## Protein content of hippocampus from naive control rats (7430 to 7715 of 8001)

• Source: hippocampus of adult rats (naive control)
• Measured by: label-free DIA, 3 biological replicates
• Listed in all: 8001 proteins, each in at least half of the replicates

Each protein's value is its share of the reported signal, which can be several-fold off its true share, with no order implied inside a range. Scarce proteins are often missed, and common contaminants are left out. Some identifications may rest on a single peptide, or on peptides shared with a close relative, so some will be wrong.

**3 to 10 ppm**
• Abca8, ATP binding cassette subfamily A member 8 [A0A8I5ZQ95]
• Acvr1c, Activin receptor type-1C [P70539]
• Adprhl1, ADP-ribosylhydrolase like 1 [A0A8J8XAN4]
• Aebp1, Adipocyte enhancer-binding protein 1 [A2RUV9]
• Akap13, A-kinase anchor protein 13 [F1M3G7]
• Alg13, UDP-N-acetylglucosamine transferase subunit ALG13 [Q5I0K7]
• Anapc16, Anaphase-promoting complex subunit 16 [A0A8I6AKF1]
• Ankrd44, Ankyrin repeat domain 44 [A0A8I6AGL0]
• Ap4b1, AP complex subunit beta [A0A8I6A896]
• Ap5m1, AP-5 complex subunit mu-1 [Q499N2]
• Ap5s1, Adaptor related protein complex 5 subunit sigma 1 [A0A0G2K3F6]
• Arg1, Arginase-1 [P07824]
• Asic2, Acid-sensing ion channel 2 [A0A0G2JTM0]
• Atg4c, Cysteine protease [A0A8I5ZXZ8]
• Atp13a5, Cation-transporting ATPase [A0A8I6A7V8]
• Atp23, Mitochondrial inner membrane protease ATP23 [A6HQQ8]
• B4galt6, Beta-1,4-galactosyltransferase 6 [O88419]
• Bcl10, B-cell lymphoma/leukemia 10 [Q9QYN5]
• Bcl11b, BCL11 transcription factor B [A0A0G2JTB3]
• Blnk, B-cell linker protein [Q4KM52]
• Bmi1 [A6HIL6]
• Brd2, Bromodomain-containing protein 2 [Q6MGA9]
• Brd3, Brd3 protein [A0A0G2K5C4]
• C1galt1, Glycoprotein-N-acetylgalactosamine 3-beta-galactosyltransferase 1 [Q9JJ05]
• C2h3orf33, Similar to human chromosome 3 open reading frame 33 [A0A0G2K3F1]
• Cacna1g, Voltage-dependent T-type calcium channel subunit alpha-1G [O54898]
• Calcrl, Calcitonin gene-related peptide type 1 receptor [Q63118]
• Caly, Neuron-specific vesicular protein calcyon [P58821]
• Ccdc120, Coiled-coil domain containing 120 [A0A0G2JUY5]
• Ccp110, Centriolar coiled-coil protein 110 [A0A8I5ZJN5]
• Ccser2, Coiled-coil serine-rich protein 2 [A0A8I6A5N0]
• Cdk13, Cyclin-dependent kinase 13 [A0A8I6AEX0]
• Clip4, CAP-Gly domain-containing linker protein 4 [Q66HD5]
• Clock, Circadian locomoter output cycles protein kaput [Q9WVS9]
• Clstn2, Calsyntenin-2 [Q8VDA1]
• Cmc4, C-X9-C motif containing 4 [A0A0G2K2W2]
• Cndp1, Beta-Ala-His dipeptidase [Q66HG3]
• Cnn2, Calponin [D3ZRX9]
• Csf1r, Colony stimulating factor 1 receptor [A0A0G2K3Y5]
• Cx3cr1, CX3C chemokine receptor 1 [P35411]
• Cyp20a1, Cytochrome P450 20A1 [Q6P7D4]
• Cyp2s1, Cytochrome P450 [A6J991]
• Cys1, RCG62287 [A6HAY0]
• Dab2, Disabled homolog 2 [O88797]
• Dhx32, Putative pre-mRNA-splicing factor ATP-dependent RNA helicase DHX32 [A6HX39]
• Dnajc28, DnaJ (Hsp40) homolog, subfamily C, member 28 [A0A8I6ACY5]
• Doc2b, Double C2-like domain-containing protein beta [P70610]
• Dscaml1, DS cell adhesion molecule-like 1 [A0A8I6A722]
• Dxo, Decapping and exoribonuclease protein [Q6MG77]
• Ece2, endothelin-converting enzyme 1 [A0A8I5ZM37]
• Ecel1, Endothelin converting enzyme-like 1 [A0A8I6AM70]
• Ecm1, Extracellular matrix protein 1 [Q62894]
• Edem3, alpha-1,2-Mannosidase [A0A8I6AKY3]
• Efhd1, EF-hand domain family, member D1 [A0A8I6ASV0]
• Eola2, Similar to RIKEN cDNA 1110012L19 (Predicted) [A6KQ84]
• Epha6, Ephrin type-A receptor 6 [P54758]
• Eral1, GTPase Era, mitochondrial [Q5EBA0]
• Evi2a, Ecotropic viral integration site 2A [A6HH89]
• Exosc7, Ribosomal RNA-processing protein 42 [A0A8I5ZNY7]
• Extl3, Exostosin-like glycosyltransferase 3 [A0A0G2K6F4]
• Fa2h, Fatty acid 2-hydroxylase [Q2LAM0]
• Fads3, Fatty acid desaturase 3 [Q8K1P9]
• Fam184a, Family with sequence similarity 184, member A [A0A8I5ZS46]
• Fastkd3, FAST kinase domain-containing protein 3, mitochondrial [Q68FN9]
• Fbln5, Fibulin-5 [Q9WVH8]
• Fbxo31, F-box only protein 31 [B2RYN2]
• Fbxw11, F-box and WD repeat domain containing 11 [A0A0G2JVE0]
• Fetub, Fetuin-B [Q9QX79]
• Fkbp11, peptidylprolyl isomerase [A6KCA2]
• Fkrp, Ribitol-5-phosphate transferase [A0A8I6GI25]
• Foxo3, Forkhead box O3a (Predicted) [A6K6Z2]
• Fstl1, Follistatin-related protein 1 [Q62632]
• Fut11, GDP-fucose protein O-fucosyltransferase 4 [Q68FV3]
• Gal, Galanin peptides [P10683]
• Glipr2, Golgi-associated plant pathogenesis-related protein 1 [A0A8I5ZJ62]
• Glrb, Glycine receptor subunit beta [P20781]
• Gna14, Guanine nucleotide-binding protein subunit alpha [A0A8J8XRQ3]
• Gne, Bifunctional UDP-N-acetylglucosamine 2-epimerase/N-acetylmannosamine kinase [O35826]
• Golm1, Golgi membrane protein 1 [A0A8I5ZPY1]
• Gpkow, G-patch domain and KOW motifs-containing protein [A6KP87]
• Gpn3, GPN-loop GTPase 3 [Q6R518]
• Gramd2b, GRAM domain-containing protein 2B [Q5FVG8]
• Gsdmc, Gasdermin-C [P85967]
• Gtf2e1, General transcription factor IIE subunit 1 [A6IR94]
• Gtf2h4, General transcription factor IIH subunit 4 [Q6MG20]
• Heatr1, HEAT repeat-containing protein 1 [A6KN33]
• Hspb6, Heat shock protein beta-6 [P97541]
• Hspbap1, HSPB1-associated protein 1 [Q5BKC6]
• Hycc1, Hyccin PI4KA lipid kinase complex subunit 1 [A0A8I5ZKS4]
• Igkvl4, Ig-like domain-containing protein [A0A8I5ZLJ1]
• Igtp, Interferon gamma induced GTPase [A0A0G2K471]
• Ikbkg, NF-kappa-B essential modulator [Q6TMG5]
• Inmt, Similar to indolethylamine N-methyltransferase, isoform CRA_a [A6K0X3]
• Ints4, Integrator complex subunit 4 [D3ZZQ6]
• Jund, Transcription factor JunD [P52909]
• Kcnab3, Voltage-gated potassium channel subunit beta-3 [Q63494]
• Kcnj12/Kcnj2, ATP-sensitive inward rectifier potassium channel 12 [P52188]
• Kcnk2, Potassium channel subfamily K member 2 [Q920B6]
• Kcnv1, Potassium voltage-gated channel subfamily V member 1 [P97557]
• Kctd3, BTB/POZ domain-containing protein KCTD3 [A6JGV1]
• Khdc4, KH homology domain-containing protein 4 [A0A8I5ZNR4]
• Kiaa0319, Similar to mKIAA0319 protein (Predicted), isoform CRA_a [A6KLE9]
• Klhdc8b, Kelch domain-containing protein 8B [Q5XIA9]
• Klhl36, Kelch-like protein 36 [Q66HD2]
• Lao1, Amine oxidase [A6JZK6]
• Lhfpl5, LHFPL tetraspan subfamily member 5 protein [Q5PPI7]
• Lifr, Leukemia inhibitory factor receptor [O70535]
• Lsr, Lipolysis-stimulated lipoprotein receptor [Q9WU74]
• Maneal, Mannosidase, endo-alpha-like [F1M1G2]
• Mcm3ap, Germinal-center associated nuclear protein [A0A0G2JV99]
• Mcoln3, Mucolipin TRP cation channel 3 [A0A8I5ZXW7]
• Med29, Mediator of RNA polymerase II transcription subunit 29 [A6J9I8]
• Mettl16, U6 small nuclear RNA (adenine-(43)-N(6))-methyltransferase [A0A8I5ZQX2]
• Mis18bp1, Mis18-binding protein 1 [A6HBT4]
• Mmtag2, Multiple myeloma tumor-associated protein 2 homolog [Q5M9I6]
• Mrc1, Macrophage mannose receptor 1 [A0A8I5XVS2]
• Mroh1, Maestro heat-like repeat family member 1 [A0A0G2JV05]
• Mrpl52, Large ribosomal subunit protein mL52 [B2RYV8]
• Mtrf1, RCG37077, isoform CRA_b [A6HTZ0]
• Mvb12a, Multivesicular body subunit 12A [Q6P777]
• Myo5b, Unconventional myosin-Vb [P70569]
• N4bp3, Nedd4 binding protein 3 [Q3LUD3]
• Nek3, Serine/threonine-protein kinase Nek3 [D3ZCU1]
• Nhlrc1, E3 ubiquitin-protein ligase NHLRC1 [Q6IMG5]
• Nmbr, Neuromedin-B receptor [P24053]
• Nol11, Nucleolar protein 11 [A0A0G2K1A9]
• Npm3 [A6JHJ3]
• Nts, Neurotensin/neuromedin N [P20068]
• Nwd1, SIN3 transcription regulator family member B [A0A0G2JWP6]
• Osbpl5, Oxysterol-binding protein [A0A0G2JV78]
• Pabpc1l, Polyadenylate-binding protein [D3ZAS7]
• Pamr1, Inactive serine protease PAMR1 [A6HNP0]
• Pan2, PAN2-PAN3 deadenylation complex catalytic subunit Pan2 [Q6IE70]
• Pard6b, Par-6 (Partitioning defective 6) homolog beta (C. elegans) (Predicted) [A6JXM9]
• Pcnx2, Pecanex-like protein [D4AB99]
• Pdcd2, Programmed cell death protein 2 [P47816]
• Pde11a, Dual 3',5'-cyclic-AMP and -GMP phosphodiesterase 11A [Q8VID6]
• Pdgfra, Platelet-derived growth factor receptor alpha [P20786]
• Pdp2, [Pyruvate dehydrogenase [acetyl-transferring]]-phosphatase 2, mitochondrial [O88484]
• Peds1, Tmem189 protein [B0BN29]
• Pex13, Peroxisomal membrane protein PEX13 [D4A2Y9]
• Pgpep1, Pyroglutamyl-peptidase 1 [Q76IC5]
• Pik3ip1, Phosphoinositide-3-kinase-interacting protein 1 [Q56A20]
• Plscr4, Phospholipid scramblase [A6I243]
• Pnpla2, Patatin-like phospholipase domain-containing protein 2 [P0C548]
• Polr3c, DNA-directed RNA polymerase III subunit RPC3 [Q5XIL3]
• Potec, YME1-like 1 ATPase [A0A0G2JZY9]
• Ppil2, Peptidylprolyl isomerase like 2 [A0A8I6ARD8]
• Ppt2, Lysosomal thioesterase PPT2 [O70489]
• Prkd1, Serine/threonine-protein kinase D1 [Q9WTQ1]
• Prr18, Proline rich 18 [A0A8I6AGM4]
• Psmg4, RCG44200, isoform CRA_c [A6J7G2]
• Pts, 6-pyruvoyl tetrahydrobiopterin synthase [P27213]
• Pus7, Pseudouridylate synthase 7 homolog [A0A8I5ZQ13]
• Rai14, Ankycorbin [Q5U312]
• Rbm7, RNA-binding protein 7 [A0A8I5XVE7]
• Rcan3, RCAN family member 3 [A0A8I6AB36]
• Rcbtb2, RCC1 and BTB domain-containing protein 2 [Q6P798]
• rCG_22919, RCG22919, isoform CRA_b [A6KB26]
• rCG_26335, RCG26335 [A6HP59]
• Rcor1, REST corepressor 1 [M0R3J8]
• Rfc2, Replication factor C subunit 2 [Q641W4]
• Rgcc, Regulator of cell cycle RGCC [Q9Z2P4]
• RGD1565257_predicted, E3 ubiquitin-protein ligase [A6HM27]
• RGD1566094_predicted, Similar to BTB (PO)Z domain containing 2 (Predicted) [A6K8I2]
• Rhobtb2, Rho-related BTB domain-containing protein 2 [A6HTI2]
• Riox2, Ribosomal oxygenase 2 [Q8CFC1]
• Rmdn2, Regulator of microtubule dynamics protein 2 [Q498D5]
• Rnf146, E3 ubiquitin-protein ligase RNF146 [Q5XIK5]
• Rnf225, RCG27460 [A6KQM6]
• Rnls, Renalase [Q5U2W9]
• Rrp12, Ribosomal RNA processing 12 [M0R3M8]
• Ryr1, Ryanodine receptor 1 [F1LMY4]
• Samd5, Sterile alpha motif domain-containing protein 5 [A0A8I6ABZ6]
• Scaf4, SR-related and CTD-associated factor 4 [Q63627]
• Scube1, Signal peptide, CUB and EGF-like domain-containing protein 1 [A0A8I6A5S5]
• Slain1, SLAIN motif family, member 1 [A0A8I5ZRS3]
• Slc13a3, Na(+)/dicarboxylate cotransporter 3 [Q9Z0Z5]
• SLC16A2, Monocarboxylate transporter 8 [Q8K1P8]
• Slc2a8, Solute carrier family 2, facilitated glucose transporter member 8 [Q9JJZ1]
• Slc30a10, Solute carrier family 30, member 10 (Predicted) [A6JGR9]
• Slc5a6, Sodium-dependent multivitamin transporter [O70247]
• Slfn5, Schlafen family member 5 [A0A096MK60]
• Smarca1, SWI/SNF related, matrix associated, actin dependent regulator of chromatin, subfamily a, member 1 [A0A8I6AH59]
• Smg6, Telomerase-binding protein EST1A [A6HGP2]
• Smim29, Small integral membrane protein 29 [A0A0G2K1X2]
• Snx8, Sorting nexin-8 [A6K1S7]
• Sobp, Sine oculis-binding protein homolog [A7XYI6]
• Sox9, Transcription factor SOX-9 [F1LYL9]
• Ssh1, protein-serine/threonine phosphatase [A0A8I6A2G7]
• Stradb, STE20-related kinase adapter protein beta [A6IP88]
• Susd5, Sushi domain containing 5 (Predicted) [A6I3N1]
• Svil, Supervillin [A0A8I6GFU3]
• Tacr1, Substance-P receptor [P14600]
• Tapbp, TAP binding protein [A0A023IM54]
• Tbc1d8b, TBC1 domain family member 8B [A0A0G2K9M5]
• Tbc1d9, TBC1 domain family member 9 [A0A8I5ZNC8]
• Tceal1, Transcription elongation factor A protein-like 1 [Q5PPP3]
• Ten1, TEN1 subunit of CST complex [A0A0G2K213]
• Tesk1, Dual specificity testis-specific protein kinase 1 [Q63572]
• Tfb2m, Dimethyladenosine transferase 2, mitochondrial [Q5U2T7]
• Tifa, TRAF-interacting protein with FHA domain-containing protein A [Q5XIB9]
• Tle1, TLE family member 1, transcriptional corepressor [A0A0G2K324]
• Tmem175, Endosomal/lysosomal proton channel TMEM175 [Q6AY05]
• Tmem176b, Transmembrane protein 176B [Q925D4]
• Tmem179, RCG27809 [A6KBV2]
• Tmem41a, LOC681708 protein [A0A9K3Y6N6]
• Traf5, TNF receptor-associated factor [A0A8I6AR28]
• Trhr, Thyrotropin-releasing hormone receptor [Q01717]
• Trim25, E3 ubiquitin/ISG15 ligase TRIM25 [D4A9N5]
• Tspan15 [A6K430]
• Ttc27, Tetratricopeptide repeat protein 27 [A0A8I6ANW3]
• Txndc16, Similar to 5730420B22Rik protein (Predicted) [A6KDZ1]
• Ube2q2, Ubiquitin conjugating enzyme E2 Q2 [A0A8I6AE35]
• Ugdh, UDP-glucose 6-dehydrogenase [O70199]
• Usp21, Ubiquitin carboxyl-terminal hydrolase 21 [B2GUX4]
• Usp43, ubiquitinyl hydrolase 1 [D3ZED6]
• Utp15, U3 small nucleolar RNA-associated protein 15 homolog [A2RRU3]
• Vamp5, Vesicle-associated membrane protein 5 [Q9Z2J5]
• Wdr70, WD repeat-containing protein 70 [Q5EB92]
• Zc3hav1, Zinc finger CCCH-type antiviral protein 1 [Q8K3Y6]
• Zdbf2, Zinc finger, DBF-type containing 2 [A0A8I6AG48]
• Zfand3, AN1-type zinc finger protein 3 [Q5U2M7]
• Zfp346, Zinc finger protein 346 [A0A0G2K7Z1]
• Zgpat, Zinc finger CCCH-type with G patch domain-containing protein [Q5PPF5]
• Znf830, Zinc finger protein 830 [Q3MHS2]

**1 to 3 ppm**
• Abcg4, ATP-binding cassette subfamily G member 4 [D3ZCM3]
• Afap1, Actin filament-associated protein 1 [Q8VH46]
• Ager, Advanced glycosylation end product-specific receptor [Q63495]
• Apbb1ip, Amyloid beta A4 precursor protein-binding family B member 1-interacting protein [A6KS00]
• C1galt1c1, C1GALT1-specific chaperone 1 [Q499P3]
• Cadm1 [A0A8I5Y709]
• Cdk9, Cyclin-dependent kinase 9 [Q641Z4]
• Cfap157, Cilia- and flagella-associated protein 157 [Q4V7B0]
• Col15a1, Collagen type XV alpha 1 chain [A0A0G2JV12]
• Crocc, Ciliary rootlet coiled-coil, rootletin [A0A8I5ZM97]
• Ddx18, ATP-dependent RNA helicase [A6K809]
• Dhx16, Pre-mRNA-splicing factor ATP-dependent RNA helicase DHX16 [A0A9K3Y7B8]
• Dscam, Cell adhesion molecule DSCAM [Q8VHZ8]
• ENSRNOG00000069898 [A0A8I6G5H1]
• Fjx1, RCG27341 [A6HNN9]
• Gemin8, GEM (Nuclear organelle) associated protein 8 [Q6AY77]
• Gnl3, Guanine nucleotide-binding protein-like 3 [Q811S9]
• Gpn1, GPN-loop GTPase [A0A8I6ADU4]
• Hmgcr, 3-hydroxy-3-methylglutaryl-coenzyme A reductase [P51639]
• Igfbp6, Insulin-like growth factor-binding protein 6 [P35572]
• Ints14, Integrator complex subunit 14 [Q66H58]
• Ints7, Integrator complex subunit 7 [A6JH00]
• Islr, Immunoglobulin superfamily containing leucine-rich repeat protein [A0A8I6AEA4]
• Kbtbd3, Kelch repeat and BTB (POZ) domain containing 3 (Predicted), isoform CRA_a [A6KQJ4]
• Lpcat2, Lysophosphatidylcholine acyltransferase 2 [P0C1Q3]
• Mapk12, Mitogen-activated protein kinase 12 [Q63538]
• Med20, Mediator of RNA polymerase II transcription subunit 20 [Q5XIE9]
• Micall2, MICAL-like protein 2 [D3ZEN0]
• Mrc2, C-type mannose receptor 2 [Q4TU93]
• Mtmr14, Myotubularin related protein 14 [A0A8I5ZNW5]
• Ncoa2, Nuclear receptor coactivator 2 [Q9WUI9]
• Nes, Nestin [P21263]
• Notch1, Neurogenic locus notch homolog protein 1 [Q07008]
• Pcdh11x, Protocadherin 11 X-linked [A0A8I6AEP1]
• Pdia5, Protein disulfide-isomerase A5 [Q5I0H9]
• Plekhg1, Pleckstrin homology and RhoGEF domain containing G1 [D4AE81]
• Ppm1j, Protein phosphatase 1J [Q641Y6]
• Prkrip1, Prkr interacting protein 1 (IL11 inducible) [A0A8I5ZUA4]
• Psme4, Proteasome activator complex subunit 4 [A0A0G2KAX0]
• Ptpn13, Tyrosine-protein phosphatase non-receptor type 13 [A0A0G2K1K1]
• Ring1, E3 ubiquitin-protein ligase RING1 [Q6MGB6]
• Rnf113a2, Zinc finger protein 183 [A0A8I5ZN54]
• Sash3, Sash3 protein [B5DFK2]
• Scaf11, SR-related CTD-associated factor 11 [D4ABH1]
• Sdhaf3, Succinate dehydrogenase assembly factor 3, mitochondrial [Q6TUF2]
• Sema6d, Semaphorin 6D [A0A0G2JZC4]
• Setd6, N-lysine methyltransferase SETD6 [D3ZSK5]
• Smad5, Mothers against decapentaplegic homolog 5 [Q9R1V3]
• Smurf2, HECT-type E3 ubiquitin transferase [A0A8I6A1F1]
• Sowahb, Sosondowah ankyrin repeat domain family member B [D4A4Q1]
• Tmem135, Transmembrane protein 135 [Q5U4F4]
• Tmem231, Transmembrane protein 231 [Q5FVM1]
• Tpcn1, Two pore calcium channel protein 1 [Q9WTN5]
• Tpk1, Thiamin pyrophosphokinase 1 [A0A8I6A5F8]
• Trim56, E3 ubiquitin-protein ligase TRIM56 [A0A8I6G8D1]
• Trmt61a, tRNA (adenine(58)-N(1))-methyltransferase catalytic subunit TRMT61A [Q6AY46]
• Wapl [A6KFQ8]
• Zbtb47, Zinc finger and BTB domain containing 47 [D3ZQI7]
• Zeb2, Zinc finger E-box-binding homeobox 2 [A0A8I5YC43]
• Zfp37, Zinc finger protein 37 [A0A8I6AAE9]